== Canis lupus Heat shock protein family A (Hsp70) member 2 (HSPA2) ==

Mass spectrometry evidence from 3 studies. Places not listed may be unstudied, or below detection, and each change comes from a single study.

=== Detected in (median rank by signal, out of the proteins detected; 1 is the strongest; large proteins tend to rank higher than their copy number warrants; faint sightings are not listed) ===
- endothelial colony-forming cells  #52 of 7200 (1 study)

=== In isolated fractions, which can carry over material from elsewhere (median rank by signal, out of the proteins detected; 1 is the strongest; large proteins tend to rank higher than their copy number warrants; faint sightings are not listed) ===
- jejunum, mucus  #25 of 3500 (1 study)
- duodenum, mucus  #29 of 3300 (1 study)
- ileum, mucus  #33 of 3100 (1 study)
- proximal colon, mucus  #44 of 3200 (1 study)
- cecum, mucus  #43 of 2700 (1 study)
- distal colon, mucus  #58 of 3600 (1 study)
- dog uterine stromal cells, extracellular vesicles  #280 of 2200 (1 study)